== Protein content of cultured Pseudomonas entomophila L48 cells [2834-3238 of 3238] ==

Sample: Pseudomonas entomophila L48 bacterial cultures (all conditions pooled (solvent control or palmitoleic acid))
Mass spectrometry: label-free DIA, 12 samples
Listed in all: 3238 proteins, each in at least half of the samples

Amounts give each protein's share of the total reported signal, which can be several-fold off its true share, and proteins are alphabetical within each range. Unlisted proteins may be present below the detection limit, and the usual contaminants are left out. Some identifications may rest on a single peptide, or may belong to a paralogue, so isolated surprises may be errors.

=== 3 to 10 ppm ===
Phospho-2-dehydro-3-deoxyheptonate aldolase (aroF-2) [Q1I8W6]
Arsenate reductase (arsC) [Q1I8G6]
L-lysine 6-monooxygenase (NADPH) (basC) [Q1IAL1]
Ferric siderophore ABC transporter, permease protein BauC (bauC) [Q1IAL7]
3-hydroxybutyrate dehydrogenase (bdhA) [Q1I8V6]
Biotin synthase (bioB) [Q1I3N6]
8-amino-7-oxononanoate synthase (bioF) [Q1I3N7]
Cobalt-precorrin-5B C(1)-methyltransferase (cbiD) [Q1I4B1]
Precorrin-3B synthase (cobG) [Q1I4B3]
Cell division coordinator CpoB (cpoB) [Q1I6F6]
histidine kinase (creC) [Q1I3K7]
Type 1 pili usher protein CsuD (csuD) [Q1I883]
Adenylate cyclase (cyaA) [Q1I310]
C4-dicarboxylate transport protein (dctA) [Q1IDN5]
DNA polymerase IV (dinB) [Q1I6D5]
Dipeptide ABC transporter, periplasmic dipeptide-binding protein (dppA) [Q1IEE8]
Dipeptide ABC transporter, periplasmic peptide-binding protein (dppA-2) [Q1IEE6]
Dipeptide ABC transporter, periplasmic peptide-binding protein (dppA-3) [Q1IEE5]
Ethanolamine ammonia-lyase small subunit (eutC) [Q1IFI3]
Acetyl-coA synthetase/AMP-(Fatty) acid ligase FadDx (fadDx) [Q1I7U4]
Formaldehyde dehydrogenase, glutathione-independent (fdhA) [Q1I3K2]
histidine kinase (fleS) [Q1I747]
Flagella basal body P-ring formation protein FlgA (flgA) [Q1I721]
Negative regulator of flagellin synthesis (flgM) [Q1I720]
Flagellar FliJ protein (fliJ) [Q1I754]
Gamma-aminobutyrate transporter (gabP-2) [Q1I3F5]
Glucarate dehydratase (gudD) [Q1IF98]
5-carboxymethyl-2-hydroxymuconate semialdehyde dehydrogenase (CHMS dehydrogenase) (hpaE) [Q1I916]
histidine kinase (kdpD) [Q1I7P2]
Molybdenum cofactor guanylyltransferase (mobA) [Q1I9D2]
Molybdate ABC transporter, periplasmic molybdate-binding protein (modA) [Q1IB66]
Protein-methionine-sulfoxide reductase catalytic subunit MsrP (msrP) [Q1I4R7]
Methylthioribose-1-phosphate isomerase (mtnA) [Q1IDA4]
N-acetylglucosamine-6-phosphate deacetylase (nagA) [Q1I5M0]
Methylated-DNA--protein-cysteine methyltransferase (ogt) [Q1I8U5]
Multidrug efflux RND outer membrane protein OprN (oprN) [Q1IB43]
3-methyl-2-oxobutanoate hydroxymethyltransferase 1 (panB1) [Q1I9K4]
peptidoglycan glycosyltransferase (pbpC) [Q1I4E1]
D-alanyl-D-alanine endopeptidase penicillin-binding proteins 7 and 8 (pbpG) [Q1I8Q1]
(R)-3-hydroxydecanoyl-ACP:CoA transacylase (3-hydroxyacyl-CoA-acyl carrier protein transferase) (phaG) [Q1I5S9]
Phosphonates import ATP-binding protein PhnC (phnC) [Q1IEK7]
2-aminoethylphosphonate--pyruvate transaminase (phnW) [Q1I7U0]
Prepilin leader peptidase/N-methyltransferase (pilD) [Q1I4U8]
Type IV pili response regulator PilG (pilG) [Q1I3U8]
Type IV pili methyl-accepting chemotaxis transducer PilJ (pilJ) [Q1I3V1]
Pseudomonine synthase PmsE (pmsE) [Q1IAK8]
NAD(P) transhydrogenase subunit alpha part 1 (pntAA) [Q1IGU8]
2-methylcitrate dehydratase (prpD) [Q1IC70]
Tetratricopeptide repeat protein (PSEEN0021) [Q1IH36]
Putative transcriptional regulator, LysR family (PSEEN0035) [Q1IH23]
Dodecin flavoprotein (PSEEN0041) [Q1IH17]
Uncharacterized protein (PSEEN0055) [Q1IH03]
High-affinity zinc uptake system protein ZnuA (PSEEN0073) [Q1IGY5]
Inhibitor of vertebrate lysozyme (PSEEN0091) [Q1IGW9]
Putative Na+/Pi cotransporter (PSEEN0101) [Q1IGW0]
HTH-type transcriptional regulator TrpI (PSEEN0118) [Q1IGU7]
Sel1 repeat family protein (PSEEN0151) [Q1IGS6]
Small-conductance mechanosensitive channel (PSEEN0164) [Q1IGR4]
Putative fatty acid desaturase (PSEEN0196) [Q1IGN7]
C4-dicarboxylate transport sensor protein DctB (PSEEN0249) [Q1IGI8]
Putative FecR-like transmembrane sensor (PSEEN0275) [Q1IGG4]
DUF4153 domain-containing protein (PSEEN0283) [Q1IGF6]
Putative oxidoreductase protein (PSEEN0351) [Q1IG91]
Membrane transport protein MMPL domain-containing protein (PSEEN0353) [Q1IG89]
Putative glycosyl transferase, group 2 family (PSEEN0358) [Q1IG84]
Putative acyl carrier protein (ACP) (PSEEN0361) [Q1IG81]
Uncharacterized protein (PSEEN0385) [Q1IG57]
HTH cro/C1-type domain-containing protein (PSEEN0403) [Q1IG41]
DUF3530 family protein (PSEEN0435) [Q1IG13]
Putative sensory box histidine kinase (PSEEN0436) [Q1IG12]
Putative polyamine ABC transporter, periplasmic polyamine-binding protein (PSEEN0439) [Q1IG09]
Uncharacterized protein (PSEEN0544) [Q1IFR3]
HTH hxlR-type domain-containing protein (PSEEN0576) [Q1IFN5]
Putative ABC efflux transporter, permease protein (PSEEN0580) [Q1IFN1]
Uncharacterized protein (PSEEN0595) [Q1IFL6]
long-chain-fatty-acyl-CoA reductase (PSEEN0622) [Q1IFJ1]
Putative AMP-dependent synthetase/ligase (PSEEN0623) [Q1IFJ0]
Putative methyl-accepting chemotaxis transducer (PSEEN0666) [Q1IFF1]
Putative copper-binding protein (PSEEN0671) [Q1IFE7]
YigZ family protein (PSEEN0678) [Q1IFE1]
YfiR family protein (PSEEN0695) [Q1IFD3]
Diguanylate cyclase (PSEEN0696) [Q1IFD2]
Putative methyl-accepting chemotaxis transducer (PSEEN0717) [Q1IFB1]
Multidrug resistance protein MdtA-like barrel-sandwich hybrid domain-containing protein (PSEEN0738) [Q1IF93]
DUF4347 domain-containing protein (PSEEN0746) [Q1IF85]
Alpha/beta hydrolase (PSEEN0749) [Q1IF82]
Putative FecR-like transmembrane sensor (PSEEN0840) [Q1IF02]
Uncharacterized protein (PSEEN0870) [Q1IEX6]
GDT1 family protein (PSEEN0905) [Q1IEU3]
Putative transcriptional regulator, LuxR family (PSEEN0911) [Q1IET7]
diguanylate cyclase (PSEEN0937) [Q1IER2]
Putative multidrug RND transporter, membrane fusion protein (HylD family) (PSEEN0945) [Q1IEQ4]
Putative Dihydrodipicolinate synthase (PSEEN0973) [Q1IEM7]
L-rhamnose mutarotase (PSEEN0974) [Q1IEM6]
Pyruvate carboxyltransferase domain-containing protein (PSEEN0975) [Q1IEM5]
Putative Methionine--tRNA ligase (PSEEN0982) [Q1IEL8]
Putative phosphonate ABC transporter, periplasmic phosphonate-binding protein (PSEEN0992) [Q1IEK8]
Putative sulfite reductase flavoprotein alpha-component iron-regulated membrane protein (PSEEN1028) [Q1IEH4]
PKHD-type hydroxylase PSEEN1031 (PSEEN1031) [Q1IEH2]
Putative FecA-like outer membrane receptor (PSEEN1039) [Q1IEG5]
Uncharacterized protein (PSEEN1064) [Q1IEE1]
Putative transcriptional regulator (ArsR family) (PSEEN1128) [Q1IE81]
Putative methyl-accepting chemotaxis transducer (PSEEN1154) [Q1IE56]
Putative outer membrane protein, OmpA/MotB family (PSEEN1209) [Q1IE04]
Putative response regulator, LuxR family (PSEEN1212) [Q1IE01]
Putative ABC transporter, ATP-binding protein (PSEEN1241) [Q1IDX3]
Putative ABC transporter, periplasmic polyamine-binding protein (PSEEN1242) [Q1IDX2]
DUF2288 domain-containing protein (PSEEN1288) [Q1IDS9]
cyclic-guanylate-specific phosphodiesterase (PSEEN1292) [Q1IDS6]
Putative oxidoreductase, short-chain alcohol dehydrogenase/reductase family (PSEEN1303) [Q1IDR5]
Putative transcriptional regulator, LysR family (PSEEN1304) [Q1IDR4]
HTH cro/C1-type domain-containing protein (PSEEN1331) [Q1IDP6]
Putative DNA-binding response regulator (PSEEN1339) [Q1IDP2]
histidine kinase (PSEEN1340) [Q1IDP1]
Putative alpha-ribazole-5'-phosphate phosphatase CobC (PSEEN1386) [Q1IDJ6]
Glutathione peroxidase (PSEEN1392) [Q1IDJ0]
Putative transcriptional regulator, LysR family (PSEEN1395) [Q1IDI8]
Putative major facilitator family transporter (PSEEN1406) [Q1IDI1]
DUF1266 domain-containing protein (PSEEN1414) [Q1IDH3]
Putative transcriptional regulator, GntR family (PSEEN1439) [Q1IDE9]
Putative ABC transporter, ATP-binding protein (PSEEN1479) [Q1IDB1]
Putative polysaccharide biosynthesis protein involved O-antigen biosynthesis protein (PSEEN1497) [Q1ID94]
Putative transcriptional regulator, GntR family (PSEEN1516) [Q1ID77]
Putative transcriptional regulator, LysR family (PSEEN1556) [Q1ID41]
Transcription elongation factor GreA/GreB C-terminal domain-containing protein (PSEEN1559) [Q1ID38]
DUF2062 domain-containing protein (PSEEN1598) [Q1ID04]
Putative hydrolase, haloacid dehalogenase-like family (PSEEN1610) [Q1ICZ4]
7-methyl-GTP pyrophosphatase (PSEEN1612) [Q1ICZ2]
Putative HlyD family secretion protein (PSEEN1638) [Q1ICW9]
Putative D-amino acid dehydrogenase, small subunit (PSEEN1658) [Q1ICV3]
Urate oxidase N-terminal domain-containing protein (PSEEN1682) [Q1ICT1]
HAMP domain-containing protein (PSEEN1699) [Q1ICR5]
WG repeat-containing protein (PSEEN1706) [Q1ICQ8]
SSD domain-containing protein (PSEEN1715) [Q1ICP9]
Putative xanthine dehydrogenase, small subunit XhdA (PSEEN1765) [Q1ICK4]
Uncharacterized protein (PSEEN1774) [Q1ICJ6]
Putative resolvase (PSEEN1775) [Q1ICJ5]
NADH-quinone oxidoreductase subunit F (PSEEN1827) [Q1ICE5]
Putative transcriptional regulator, Cro/CI family (PSEEN1850) [Q1ICC4]
Putative acetyl-CoA synthetase (PSEEN1919) [Q1IC58]
Putative transcriptional regulator, LysR family (PSEEN1933) [Q1IC45]
Putative ribose ABC transporter, periplasmic ribose-binding protein RbsB (PSEEN1952) [Q1IC26]
Putative DNA/RNA helicases, SNF2 family (PSEEN1978) [Q1IC03]
DUF3077 domain-containing protein (PSEEN1995) [Q1IBY7]
Putative outer membrane ferric siderophore receptor (PSEEN2012) [Q1IBX0]
3-dehydroshikimate dehydratase (PSEEN2014) [Q1IBW8]
Putative hydrolase, MutT/nudix family (PSEEN2028) [Q1IBV4]
Putative transcriptional regulator, TetR family (PSEEN2062) [Q1IBS2]
Putative electron transporter, SCO1/SenC family protein/cytochrome c (PSEEN2123) [Q1IBL4]
Putative thioesterase (PSEEN2139) [Q1IBJ9]
Putative transcriptional activator, LysR family (PSEEN2159) [Q1IBI0]
Putative cytochrome c (PSEEN2170) [Q1IBH0]
Putative isoquinoline 1-oxidoreductase, alpha subunit (PSEEN2172) [Q1IBG8]
Putative surface colonization protein Filamentous haemagglutinin, N-terminal (PSEEN2177) [Q1IBG4]
Triacylglycerol lipase (PSEEN2195) [Q1IBE9]
Putative transporter, xanthine/uracil permease family (PSEEN2224) [Q1IBC2]
RNA ligase domain-containing protein (PSEEN2247) [Q1IBA3]
SH3 domain-containing protein (PSEEN2253) [Q1IB97]
Putative transcriptional regulator, LysR family (PSEEN2258) [Q1IB93]
diguanylate cyclase (PSEEN2260) [Q1IB91]
DoxX family protein (PSEEN2275) [Q1IB76]
histidine kinase (PSEEN2279) [Q1IB73]
FAD/FMN-containing dehydrogenase (PSEEN2336) [Q1IB20]
PhnB-like domain-containing protein (PSEEN2353) [Q1IB04]
DJ-1/PfpI domain-containing protein (PSEEN2360) [Q1IAZ7]
Putative transcriptional regulator (GntR family) (PSEEN2374) [Q1IAY4]
Putative TonB-dependent siderophore receptor (PSEEN2377) [Q1IAY1]
Putative transcriptional regulator, LysR family (PSEEN2387) [Q1IAX1]
Putative transcriptional regulator, GntR family (PSEEN2394) [Q1IAW4]
histidine kinase (PSEEN2416) [Q1IAU3]
histidine kinase (PSEEN2417) [Q1IAU2]
Putative sigma-54 dependent transcriptional regulator, Fis family/response regulator (PSEEN2418) [Q1IAU1]
DUF1272 domain-containing protein (PSEEN2426) [Q1IAT3]
Putative transcriptional regulator, LysR family (PSEEN2455) [Q1IAQ6]
PIG-L family deacetylase (PSEEN2471) [Q1IAP0]
MBL fold metallo-hydrolase (PSEEN2491) [Q1IAM1]
Putative DNA-binding protein, AraC family (PSEEN2546) [Q1IAH1]
Putative ring-cleaving dioxygenase (PSEEN2571) [Q1IAE7]
SGNH/GDSL hydrolase family protein (PSEEN2572) [Q1IAE6]
Putative transcriptional regulator, LysR family (PSEEN2584) [Q1IAD7]
Alpha/beta hydrolase (PSEEN2607) [Q1IAB5]
2,5-dioxovalerate dehydrogenase (PSEEN2655) [Q1IA76]
gamma-glutamyl-gamma-aminobutyrate hydrolase (PSEEN2659) [Q1IA72]
diguanylate cyclase (PSEEN2699) [Q1IA34]
Uncharacterized protein (PSEEN2719) [Q1IA15]
GSCFA domain-containing protein (PSEEN2722) [Q1IA12]
Thymidylate kinase-like domain-containing protein (PSEEN2729) [Q1IA06]
Putative transcriptional regulator, LysR family (PSEEN2735) [Q1IA01]
N-acetyltransferase domain-containing protein (PSEEN2785) [Q1I9V9]
Putative transcriptional regulator (PSEEN2826) [Q1I9S0]
Putative transcriptional regulator, LysR family (PSEEN2867) [Q1I9N2]
Putative cytochrome c (PSEEN2873) [Q1I9M6]
Putative aldehyde dehydrogenase (PSEEN2895) [Q1I9K5]
Methyltransferase domain-containing protein (PSEEN2920) [Q1I9I1]
histidine kinase (PSEEN2968) [Q1I9D6]
Long-chain-fatty-acid-CoA ligase (PSEEN2973) [Q1I9D1]
Putative site-specific recombinase, phage integrase family (PSEEN2998) [Q1I9A9]
DUF4166 domain-containing protein (PSEEN3006) [Q1I9A2]
DNA 3'-5' helicase (PSEEN3010) [Q1I998]
Putative transcriptional regulator, LuxR family (PSEEN3014) [Q1I994]
Uncharacterized protein (PSEEN3023) [Q1I985]
Uncharacterized protein (PSEEN3072) [Q1I937]
Putative DNase with DNase I-like domain (PSEEN3079) [Q1I930]
Putative Transcriptional regulator, TetR family (PSEEN3089) [Q1I921]
(S)-ureidoglycine aminohydrolase cupin domain-containing protein (PSEEN3100) [Q1I910]
Putative aldehyde dehydrogenase (PSEEN3107) [Q1I904]
Putative membrane bound hydrolase (PSEEN3133) [Q1I8X8]
PepSY domain-containing protein (PSEEN3235) [Q1I8N5]
Putative transcriptional regulator, TetR family (PSEEN3246) [Q1I8M4]
Uncharacterized protein (PSEEN3268) [Q1I8K4]
Putative transcriptional regulator, MerR family (PSEEN3290) [Q1I8I3]
AAA family ATPase (PSEEN3303) [Q1I8H1]
DUF805 domain-containing protein (PSEEN3309) [Q1I8G5]
Putative oxidoreductase, short chain dehydrogenase/reductase family (PSEEN3446) [Q1I835]
Probable alginate O-acetylase (PSEEN3458) [Q1I825]
Putative alginate lyase (PSEEN3462) [Q1I821]
Putative TonB-dependent siderophore receptor (PSEEN3497) [Q1I7Y7]
Putative AFG1-like ATPase (PSEEN3506) [Q1I7X8]
Putative arginine/lysine/ornithine decarboxylase (PSEEN3557) [Q1I7T6]
Putative TonB-dependent receptor (PSEEN3619) [Q1I7M9]
Putative methyl-accepting chemotaxis transducer (PSEEN3624) [Q1I7M4]
CENP-V/GFA domain-containing protein (PSEEN3672) [Q1I7I2]
DNA-binding heavy metal response regulator (PSEEN3704) [Q1I7F7]
DUF1653 domain-containing protein (PSEEN3726) [Q1I7D6]
histidine kinase (PSEEN3739) [Q1I7C5]
Putative flagella synthesis protein FlgN (PSEEN3848) [Q1I719]
Putative major facilitator family transporter (PSEEN3850) [Q1I717]
Putative endoribonuclease L-PSP family (PSEEN3861) [Q1I706]
SMC-Scp complex subunit ScpB (PSEEN3901) [Q1I6X4]
histidine kinase (PSEEN3910) [Q1I6W5]
Putative RTX toxin (PSEEN3925) [Q1I6V0]
Membrane fusion protein (MFP) family protein (PSEEN3929) [Q1I6U7]
Putative aerotaxis receptor (PSEEN3931) [Q1I6U5]
Putative oxidoreductase (PSEEN3972) [Q1I6Q7]
SnoaL-like domain-containing protein (PSEEN3981) [Q1I6P9]
Putative transcriptional regulator, GntR family (PSEEN4000) [Q1I6N6]
DUF2937 family protein (PSEEN4022) [Q1I6L5]
Bestrophin (PSEEN4044) [Q1I6J4]
Putative transcriptional regulator, LysR family (PSEEN4197) [Q1I649]
Sodium:hydrogen antiporter (CPA1 family) (PSEEN4225) [Q1I621]
Uncharacterized protein (PSEEN4234) [Q1I612]
DUF4197 domain-containing protein (PSEEN4239) [Q1I607]
CBS domain-containing protein (PSEEN4263) [Q1I5Y5]
Putative citrate-proton symporter (MFS superfamily) (PSEEN4264) [Q1I5Y4]
Putative autotransporter protein with pertactin-type adhesion domains (PSEEN4310) [Q1I5T8]
diguanylate cyclase (PSEEN4315) [Q1I5T3]
Putative sulfate transporter (PSEEN4320) [Q1I5S8]
Putative TonB-dependent haem/haemoglobin receptor (PSEEN4333) [Q1I5R5]
DNA-binding protein (PSEEN4334) [Q1I5R4]
Fido domain-containing protein (PSEEN4343) [Q1I5Q6]
phosphoenolpyruvate--protein phosphotransferase (PSEEN4382) [Q1I5L8]
Uncharacterized protein (PSEEN4401) [Q1I5K0]
Putative glucose-6-phosphate 1-epimerase (PSEEN4407) [Q1I5J4]
histidine kinase (PSEEN4414) [Q1I5I7]
Heme oxygenase (PSEEN4423) [Q1I5H9]
Putative Subtilisin-like serine protease (PSEEN4433) [Q1I5G9]
Metallo-beta-lactamase domain-containing protein (PSEEN4434) [Q1I5G8]
Putative transcriptional regulator, GntR family (PSEEN4453) [Q1I5E9]
Putative polysaccharide deacetylase family protein (PSEEN4533) [Q1I572]
Putative multidrug efflux MFS membrane fusion protein (PSEEN4553) [Q1I552]
Uncharacterized protein (PSEEN4580) [Q1I525]
RHS repeat protein (PSEEN4596) [Q1I512]
HTH cro/C1-type domain-containing protein (PSEEN4650) [Q1I4W4]
TfoX C-terminal domain-containing protein (PSEEN4718) [Q1I4Q7]
Putative transporter, MFS family (PSEEN4778) [Q1I4K0]
Cation-efflux pump FieF (PSEEN4794) [Q1I4I5]
Glycine zipper family protein (PSEEN4795) [Q1I4I4]
Sel1 repeat family protein (PSEEN4805) [Q1I4H4]
Putative transferase LpxA family (PSEEN4849) [Q1I4D4]
Branched-chain amino acid ABC transporter, ATP-binding protein (PSEEN4914) [Q1I474]
Putative methyl-accepting chemotaxis transducer (PSEEN4937) [Q1I455]
Phytase-like domain-containing protein (PSEEN4968) [Q1I427]
Putative metallo-phosphoesterase (PSEEN4971) [Q1I424]
DUF1090 domain-containing protein (PSEEN5028) [Q1I3X4]
Amino acid transporter (PSEEN5095) [Q1I3R0]
Putative oxidoreductase, FAD-binding (PSEEN5168) [Q1I3J0]
4-vinyl reductase 4VR domain-containing protein (PSEEN5177) [Q1I3I2]
Putative glycine betaine/L-proline ABC transporter, ATP-binding subunit (PSEEN5190) [Q1I3G9]
Putative amino acid ABC transporter, periplasmic amino acid-binding protein (PSEEN5208) [Q1I3F2]
Nucleotidyltransferase (PSEEN5224) [Q1I3D7]
Uncharacterized protein (PSEEN5225) [Q1I3D6]
NRDE family protein (PSEEN5237) [Q1I3C4]
DUF4399 domain-containing protein (PSEEN5249) [Q1I3B2]
Putative oxidoreductase, 2OG-Fe(II) oxygenase family (PSEEN5252) [Q1I3A9]
Putative amino acid ABC transporter, ATP-binding protein (PSEEN5259) [Q1I3A2]
Putative lipoprotein (PSEEN5262) [Q1I399]
Putative multidrug RND transporter, membrane fusion protein (PSEEN5288) [Q1I377]
Flagellar protein FliL (PSEEN5325) [Q1I341]
glutathione-specific gamma-glutamylcyclotransferase (PSEEN5327) [Q1I339]
Fatty acid hydroxylase domain-containing protein (PSEEN5339) [Q1I330]
DUF1425 domain-containing protein (PSEEN5344) [Q1I325]
Penicillin-binding protein activator LpoB (PSEEN5345) [Q1I324]
Glycosyltransferase RgtA/B/C/D-like domain-containing protein (PSEEN5373) [Q1I2Z6]
Ammonium transporter (PSEEN5375) [Q1I2Z4]
Small-conductance mechanosensitive channel (PSEEN5400) [Q1I2X1]
HTH-type transcriptional regulator TrpI (PSEEN5404) [Q1I2W8]
Putative transcriptional regulator, LysR family (PSEEN5407) [Q1I2W5]
Multidrug-efflux transporter (PSEEN5408) [Q1I2W4]
Putative sodium/proton antiporter (PSEEN5507) [Q1I2M0]
Putative polyketide synthase putative acyl-CoA ligase (PSEEN5535) [Q1I2J3]
RecBCD enzyme subunit RecB (recB) [Q1IFD5]
DNA repair protein RecO (recO) [Q1I5W0]
[Ribosomal protein bS18]-alanine N-acetyltransferase (rimI) [Q1IF06]
Ion-translocating oxidoreductase complex subunit G (rnfG) [Q1IDZ7]
Ribonuclease HII (rnhB) [Q1I640]
Pseudouridine synthase (rsuA) [Q1I5T1]
Sigma-54 dependent transcriptional regulator RtcR (rtcR) [Q1IFK0]
Sarcosine oxidase, gamma subunit (soxG) [Q1I3K0]
Alkanesulfonate monooxygenase (ssuD) [Q1IGL6]
Phosphomethylpyrimidine synthase (thiC) [Q1I419]
tRNA(Ile)-lysidine synthase (tilS) [Q1I643]
Tyrosine recombinase XerD (xerD) [Q1I5Z4]

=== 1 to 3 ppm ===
3,4-dihydroxy-2-butanone 4-phosphate synthase (A-2) [Q1I971]
Aminotransferase (aspC) [Q1I9A5]
Choline transporter BetT (betT) [Q1IG67]
Biotin biosynthesis BioH (bioH) [Q1I3N8]
Type 1 pili protein CsuE (csuE) [Q1I884]
Peptidoglycan hydrolase FlgJ (flgJ) [Q1I734]
Fumarate hydratase class II (fumC-1) [Q1IEC0]
Glycine cleavage system H protein (gcvH-2) [Q1I5G7]
Phosphoribosyl-ATP pyrophosphatase (hisE) [Q1I3S6]
ECF sigma factor PrtI (prtI) [Q1IBR4]
Putative lipoprotein (PSEEN0046) [Q1IH12]
Aminopeptidase (PSEEN0047) [Q1IH11]
CENP-V/GFA domain-containing protein (PSEEN0106) [Q1IGV7]
Putative efflux transporter, permease protein (PSEEN0153) [Q1IGS4]
Uncharacterized protein (PSEEN0167) [Q1IGR1]
Putative TonB-dependent receptor (PSEEN0276) [Q1IGG3]
DUF4426 domain-containing protein (PSEEN0313) [Q1IGC8]
Putative thioesterase 4-hydroxybenzoyl-CoA thioesterase domain protein (PSEEN0355) [Q1IG87]
Putative tyrosine phosphatase (PSEEN0708) [Q1IFC0]
Putative transcription elongation factor (PSEEN0813) [Q1IF27]
Putative methyl-accepting chemotaxis transducer (PSEEN0903) [Q1IEU5]
Putative 4-carboxymuconolactone decarboxylase pcaC (PSEEN1068) [Q1IED7]
Putative K+-dependent Na+/Ca+ antiporter (PSEEN1069) [Q1IED6]
Cytochrome c domain-containing protein (PSEEN1117) [Q1IE90]
Tetratricopeptide repeat protein (PSEEN1148) [Q1IE62]
Uncharacterized protein (PSEEN1172) [Q1IE40]
DUF485 domain-containing protein (PSEEN1454) [Q1IDD4]
DUF3309 domain-containing protein (PSEEN1462) [Q1IDC6]
Putative methyl-accepting chemotaxis transducer (PSEEN1517) [Q1ID76]
Putative cation transporter, VIC family (PSEEN1666) [Q1ICU6]
Putative hydroxypyruvate reductase (PSEEN1669) [Q1ICU3]
Putative formate dehydrogenase, alpha subunit (PSEEN1828) [Q1ICE4]
Putative transcriptional regulator, GntR family (PSEEN1901) [Q1IC75]
Putative transcriptional regulator, LysR family (PSEEN2103) [Q1IBN3]
Putative sensory box protein (PSEEN2310) [Q1IB44]
RidA family protein (PSEEN2338) [Q1IB18]
ComF family protein (PSEEN2344) [Q1IB12]
Putative amino acid transporter, periplasmic amino acid-binding protein (PSEEN2457) [Q1IAQ4]
Putative short-chain fatty acid transporter (ScFAT family) (PSEEN2481) [Q1IAN0]
DUF3142 domain-containing protein (PSEEN2726) [Q1IA09]
Chalcone isomerase domain-containing protein (PSEEN2737) [Q1I9Z9]
Uncharacterized protein (PSEEN2865) [Q1I9N4]
Putative Zinc-dependent dehydrogenase (PSEEN2868) [Q1I9N1]
Putative xanthine dehydrogenase accessory factor (PSEEN2872) [Q1I9M7]
Putative transcriptional regulator, LysR family (PSEEN2913) [Q1I9I7]
Putative methyl-accepting chemotaxis transducer (PSEEN2935) [Q1I9G9]
Putative polysaccharide export protein (PSEEN2949) [Q1I9F5]
Putative metabolite MFS transporter, MHS family (PSEEN3007) [Q1I9A1]
Putative subtilisin-like serine protease (PSEEN3028) [Q1I980]
cyclic-guanylate-specific phosphodiesterase (PSEEN3057) [Q1I952]
Bcr/CflA family efflux transporter (PSEEN3088) [Q1I922]
Phosphate-binding protein PstS (PSEEN3182) [Q1I8T4]
diguanylate cyclase (PSEEN3185) [Q1I8T1]
Putative NAD(P)H-flavin oxidoreductase (PSEEN3190) [Q1I8S6]
tRNA(adenine(34)) deaminase (PSEEN3194) [Q1I8S2]
Putative transcriptional regulator, LysR family (PSEEN3263) [Q1I8K8]
Small-conductance mechanosensitive channel (PSEEN3289) [Q1I8I4]
ATP-grasp domain-containing protein (PSEEN3320) [Q1I8F4]
Uncharacterized protein (PSEEN3556) [Q1I7T7]
Putative DNA-binding response regulator (PSEEN3671) [Q1I7I3]
DUF4404 family protein (PSEEN3701) [Q1I7G0]
Sensor protein (PSEEN3705) [Q1I7F6]
DUF465 domain-containing protein (PSEEN4038) [Q1I6J9]
UPF0033 domain-containing protein (PSEEN4069) [Q1I6H1]
Putative methyl-accepting chemotaxis transducer (PSEEN4075) [Q1I6G6]
Putative phage tail tube protein (PSEEN4145) [Q1I6A1]
Putative phage protein (PSEEN4168) [Q1I678]
Putative phage tail protein (PSEEN4175) [Q1I671]
L,D-TPase catalytic domain-containing protein (PSEEN4271) [Q1I5X7]
Putative methylated DNA-protein cysteine methyltransferase (PSEEN4465) [Q1I5D7]
Putative multidrug efflux MFS outer membrane protein (PSEEN4552) [Q1I553]
Putative transcriptional regulator, LysR family (PSEEN4619) [Q1I4Z3]
Haem-binding uptake Tiki superfamily ChaN domain-containing protein (PSEEN4719) [Q1I4Q6]
Pyrroloquinoline quinone biosynthesis protein PqqE (PSEEN5116) [Q1I3P1]
L-carnitine dehydrogenase (PSEEN5183) [Q1I3H6]
Methyltransferase domain-containing protein (PSEEN5211) [Q1I3E9]
Putative transcriptional regulator, LysR family (PSEEN5497) [Q1I2M9]
Agmatinase (speB) [Q1I7X5]
Taurine import ATP-binding protein TauB (tauB) [Q1IGM2]

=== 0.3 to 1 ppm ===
Transcriptional regulator CynR (cynR) [Q1I7P7]
Glycolate oxidase, subunit GlcE (glcE) [Q1I8S9]
Putative acyl-CoA dehydrogenase (PSEEN0203) [Q1IGN0]
Fe2+ zn2+ uptake regulation protein (PSEEN2082) [Q1IBQ4]
DUF4189 domain-containing protein (PSEEN2980) [Q1I9C4]
Putative Fe uptake ABC transporter, ATP-binding protein (PSEEN3066) [Q1I943]
Low affinity iron permease family protein (PSEEN3078) [Q1I931]
Putative RNA polymerase sigma-70 factor, ECF subfamily (PSEEN3272) [Q1I8K0]
Lipoprotein (PSEEN3345) [Q1I8D1]
HD domain-containing protein (PSEEN3915) [Q1I6W0]
Phage tail protein (PSEEN4174) [Q1I672]
PTS system, N-acetylglucosamine-specific IIBC component (PSEEN4383) [Q1I5L7]
Putative magnesium chelatase subunit D (PSEEN5385) [Q1I2Y5]

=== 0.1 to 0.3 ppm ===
Putative TonB-dependent siderophore receptor (PSEEN1029) [Q1IEH3]